Alpha-mannosidase 2 (Man2a1) in Mus musculus (entries 1 to 187 of 375)

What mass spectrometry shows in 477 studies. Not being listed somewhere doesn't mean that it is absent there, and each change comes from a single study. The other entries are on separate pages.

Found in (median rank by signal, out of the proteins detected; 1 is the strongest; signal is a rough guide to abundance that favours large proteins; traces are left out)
lacrimal gland	rank 41 of 1500 (1 study)
lymph node fibroblastic reticular cells	rank 110 of 2800 (1 study)
cortical astrocytes	rank 230 of 6500 (1 study)
liver endothelial cells	rank 210 of 4100 (1 study)
skin fibroblasts	rank 240 of 5400 (1 study)
colon epithelium (Mus musculus with Citrobacter rodentium)	rank 320 of 6300 (1 study)
pericytes	rank 410 of 5000 (1 study)
TtT/GF cells	rank 270 of 2000 (1 study)
cortical thymic epithelial cells	rank 350 of 2900 (1 study)
liver sinusoidal endothelial cells	rank 600 of 6500 (1 study)
colon epithelial cells	rank 530 of 4700 (5 studies, 400 to 1900)
spinal cord macrophages	rank 730 of 8400 (1 study)
mesangial cells	rank 480 of 3500 (1 study)
amniotic fluid	rank 190 of 530 (1 study)
lung fibroblasts	rank 740 of 7100 (1 study)
tenocytes	rank 710 of 6200 (1 study)
Y1 cells	rank 540 of 3400 (1 study)
intestinal crypt (Paneth cell-enriched)	rank 290 of 1000 (1 study)
ML-1 cells	rank 780 of 7000 (1 study)
peritoneal macrophages	rank 770 of 6800 (1 study)
glomeruli	rank 960 of 9700 (1 study)
peritoneal exudate cells	rank 680 of 4700 (1 study)
NSC-34 cells	rank 820 of 6300 (1 study)
Paneth cells (Mus musculus with Salmonella enterica)	rank 700 of 4600 (1 study)
gastric epithelial cells	rank 700 of 4400 (1 study)
Paneth cells	rank 730 of 4600 (1 study)
N9 microglia	rank 890 of 6300 (1 study)
jejunum	rank 840 of 5400 (3 studies, 330 to 2000)
pancreas	rank 960 of 7000 (3 studies, 210 to 1100)
splenic red pulp macrophages	rank 940 of 6400 (1 study)
ileum	rank 1000 of 6100 (1 study)
C2C12 cells	rank 1000 of 6100 (2 studies, 930 to 1100)
Hoxb8-derived neutrophils	rank 800 of 3900 (1 study)
small intestine epithelium	rank 860 of 4200 (2 studies, 770 to 960)
Th2 cells	rank 1200 of 7200 (2 studies, 1100 to 1200)
prostate	rank 760 of 3100 (2 studies, 520 to 990)
tear fluid	rank 490 of 1300 (2 studies, 380 to 600)
glomerular endothelial cells	rank 870 of 4000 (1 study)
bone marrow neutrophils	rank 880 of 4000 (3 studies, 860 to 1200)
ascites	rank 530 of 1500 (2 studies, 460 to 600)
distal colon	rank 1100 of 6000 (1 study)
bEnd.3 cells	rank 1000 of 5300 (2 studies, 1000 to 1100)
hepatocytes	rank 1000 of 5300 (4 studies, 700 to 2600)
proximal colon	rank 1100 of 5900 (1 study)
peritoneal mast cells	rank 990 of 4700 (1 study)
MH22a cells	rank 1200 of 6300 (1 study)
NIH-3T3 cells	rank 990 of 4600 (8 studies, middle half 650 to 1200)
back skin	rank 890 of 3600 (1 study)
alveolar macrophages	rank 940 of 4000 (1 study)
seminal vesicle fluid	rank 340 of 530 (2 studies, 110 to 580)
synovial fluid cells	rank 850 of 3100 (1 study)
pulmonary artery smooth muscle cells	rank 720 of 2200 (1 study)
liver	rank 1100 of 4900 (84 studies, middle half 750 to 1500)
lung tumor	rank 1200 of 5500 (1 study)
cardiac endothelial cells	rank 720 of 2100 (1 study)
primary hepatocytes	rank 1100 of 4900 (2 studies, 680 to 1500)
blood plasma	rank 510 of 1100 (5 studies, 490 to 670)
cytotoxic T cells	rank 1300 of 6600 (5 studies, 1200 to 1700)
LLC cells	rank 1200 of 5500 (1 study)
fibroblasts	rank 1300 of 6400 (2 studies, 190 to 2400)
intestinal epithelial cells	rank 1400 of 7300 (1 study)
E0771 cells	rank 1300 of 6000 (1 study)
embryonic fibroblasts	rank 1200 of 5300 (24 studies, middle half 880 to 1700)
primary myoblasts	rank 1200 of 5000 (2 studies, 1100 to 1300)
activated CD4+ T cells	rank 1200 of 4600 (2 studies, 920 to 1400)
gonadal white adipocytes	rank 1600 of 7600 (1 study)
CLU177 cells	rank 1200 of 4100 (1 study)
cecal submucosal edema	rank 860 of 2100 (1 study)
lung neutrophils	rank 1200 of 4000 (2 studies, 1100 to 1300)
KP-1 cells	rank 1100 of 3600 (1 study)
visceral adipose tissue	rank 1800 of 8700 (1 study)
T-cell blasts	rank 1200 of 4100 (1 study)
dorsal root ganglion macrophages	rank 830 of 1900 (1 study)
bone marrow-derived macrophages	rank 1200 of 3600 (13 studies, middle half 940 to 1800)
pancreatic epithelial cells	rank 1400 of 5400 (1 study)
bone marrow	rank 1700 of 7600 (2 studies, 1600 to 1800)
kidney	rank 1500 of 5500 (22 studies, middle half 1400 to 2100)
forepaw	rank 1200 of 3500 (1 study)
intestinal organoids	rank 1300 of 4600 (3 studies, 900 to 1400)
granulosa cells	rank 1100 of 3200 (1 study)
MPC3 cells	rank 1000 of 2500 (1 study)
monocytic MDSCs	rank 860 of 1900 (1 study)
preosteoclasts	rank 1500 of 5600 (1 study)
somites	rank 1700 of 7500 (1 study)
MutuDC cells	rank 1600 of 6400 (1 study)
colon (Mus musculus with Citrobacter rodentium)	rank 1400 of 4700 (1 study)
KPK cells	rank 1200 of 3700 (1 study)
lineage-negative bone marrow cells	rank 1300 of 4000 (1 study)
spleen	rank 1700 of 6300 (12 studies, middle half 1200 to 2300)
hepatoma cells	rank 1900 of 8600 (1 study)
spermatogonia	rank 1600 of 5900 (2 studies, 1200 to 2000)
mini-oocytes	rank 1600 of 6000 (1 study)
spleen B cells	rank 1600 of 5900 (2 studies, 1600 to 1700)
sperm	rank 1400 of 4200 (3 studies, 1300 to 1600)
cerebrospinal fluid	rank 990 of 2200 (3 studies, 720 to 1800)
macrophages	rank 1600 of 5500 (2 studies, 1200 to 1900)
lymph node T cells	rank 1800 of 7000 (1 study)
large intestine	rank 1900 of 7300 (1 study)
pancreatic islets	rank 1700 of 5900 (5 studies, 810 to 2600)
liver-recruited macrophages	rank 1500 of 4600 (1 study)
anterior presomitic mesoderm	rank 1900 of 7500 (1 study)
kidney glomerulus	rank 2000 of 8800 (1 study)
back skin dermis	rank 950 of 1900 (1 study)
B16 cells	rank 1600 of 5600 (1 study)
diaphragm	rank 1700 of 6100 (1 study)
muscle satellite cells	rank 1200 of 2700 (1 study)
posterior presomitic mesoderm	rank 1900 of 7400 (1 study)
activated splenocytes	rank 1600 of 5000 (1 study)
colon	rank 1400 of 3900 (9 studies, middle half 1200 to 1800)
B cells	rank 1800 of 6000 (3 studies, 1200 to 1800)
small intestine	rank 1800 of 6000 (2 studies, 1400 to 2100)
subcutaneous adipose tissue	rank 2100 of 8700 (1 study)
AML cells	rank 1700 of 5600 (1 study)
bone marrow monocytes	rank 1500 of 4100 (1 study)
gonadal adipose tissue	rank 1800 of 6400 (1 study)
J774A.1 cells	rank 1800 of 5900 (1 study)
γδT17 cells	rank 1800 of 6100 (1 study)
skin	rank 1700 of 5500 (2 studies, 850 to 2600)
bone marrow pro/pre-B cells	rank 1500 of 4200 (1 study)
Pfa1 embryonic fibroblasts	rank 1200 of 2800 (1 study)
Hoxb8 progenitor cells	rank 1700 of 4800 (1 study)
bone marrow-derived dendritic cells (Mus musculus with Murine coronavirus)	rank 1200 of 2600 (1 study)
podocytes	rank 1800 of 5500 (2 studies, 1500 to 2100)
glomerulus	rank 1800 of 5100 (4 studies, 1200 to 3600)
bone marrow inflammatory monocytes	rank 2000 of 6700 (1 study)
intestine	rank 1900 of 6000 (4 studies, 370 to 4500)
calvarial osteoblasts	rank 1700 of 4800 (1 study)
saliva	rank 1300 of 2700 (1 study)
cancer-associated fibroblasts	rank 1900 of 5500 (1 study)
B16-F10 cells	rank 2200 of 7400 (1 study)
thymus	rank 2300 of 7900 (2 studies, 1800 to 2800)
embryo head	rank 2200 of 7400 (1 study)
Th17 cells	rank 1800 of 4600 (2 studies, 1700 to 1800)
stomach	rank 2300 of 7700 (3 studies, 1700 to 2300)
testis	rank 1900 of 5200 (9 studies, middle half 1800 to 2100)
urine	rank 1200 of 2000 (1 study)
ovary	rank 2200 of 6900 (2 studies, 2000 to 2400)
brain endothelial cells	rank 2300 of 7200 (1 study)
ear dermis	rank 1200 of 2000 (1 study)
aortic arch	rank 1100 of 1700 (1 study)
C2C12 myotubes	rank 2000 of 5400 (2 studies, 1200 to 2800)
superior mesenteric artery	rank 1400 of 2400 (1 study)
muscle	rank 1600 of 3500 (1 study)
cultured microglia	rank 2400 of 7000 (1 study)
Hoxb8-derived macrophages	rank 2000 of 5100 (2 studies, 1800 to 2200)
activated B cells	rank 2500 of 7800 (2 studies, 2400 to 2700)
immortalized macrophages	rank 2000 of 4900 (1 study)
T cells	rank 2200 of 6100 (3 studies, 1600 to 2300)
LM3 cells	rank 2200 of 5800 (1 study)
lung	rank 2300 of 6000 (16 studies, middle half 1400 to 2600)
leukemia stem cells	rank 2300 of 6100 (2 studies, 2000 to 2600)
thoracic aorta	rank 2600 of 7900 (1 study)
cecum	rank 1900 of 4200 (1 study)
reprogrammed hepatocytes	rank 1900 of 3800 (1 study)
subcutaneous white adipose tissue	rank 2300 of 6100 (3 studies, 1900 to 2400)
brown adipose tissue	rank 2200 of 5300 (4 studies, 1700 to 2800)
Neuro-2a cells	rank 2600 of 7200 (2 studies, 890 to 4300)
embryo	rank 2300 of 5700 (1 study)
epididymal white adipose tissue	rank 2300 of 5500 (4 studies, 1900 to 2800)
natural killer cells	rank 2100 of 4600 (2 studies, 1600 to 2600)
aorta	rank 2100 of 4600 (2 studies)
hematopoietic progenitor cells	rank 2500 of 6600 (1 study)
CD8+ T cells	rank 2600 of 6700 (12 studies, middle half 2000 to 2900)
bone marrow-derived dendritic cells	rank 1700 of 2900 (2 studies, 1400 to 2100)
MIN6 cells	rank 2900 of 8300 (1 study)
Hepa 1-6 cells	rank 2500 of 6100 (2 studies, 1800 to 3300)
mast cells	rank 2600 of 6600 (1 study)
BV-2 cells	rank 2500 of 6200 (3 studies, 690 to 2800)
activated T cells	rank 1500 of 2300 (1 study)
GT1-7 cells	rank 2000 of 3700 (1 study)
spinal cord neural stem cells	rank 2400 of 5400 (1 study)
Ba/F3 cells	rank 2400 of 5300 (2 studies, 2000 to 2900)
blood basophils	rank 2000 of 3700 (1 study)
blood progenitor cells	rank 3000 of 8300 (1 study)
muscle stem cells	rank 2800 of 6900 (1 study)
cardiac outflow tract	rank 2700 of 6200 (1 study)
calvaria	rank 2300 of 4600 (1 study)
osteoclasts	rank 2000 of 3400 (1 study)
head	rank 2700 of 5800 (1 study)
CD4+ T cells	rank 3000 of 7100 (7 studies, 1100 to 4100)
paw skin	rank 2900 of 6900 (2 studies, 2900 to 3000)
kidney tubules	rank 2800 of 6100 (2 studies, 2200 to 3300)
adipose tissue	rank 2900 of 6500 (1 study)
marginal zone B cells	rank 2500 of 4900 (1 study)
splenic marginal zone B cells	rank 2500 of 4900 (1 study)
naive CD4+ T cells	rank 2400 of 4200 (2 studies, 1800 to 2900)
round spermatids	rank 2800 of 6100 (2 studies, 2500 to 3200)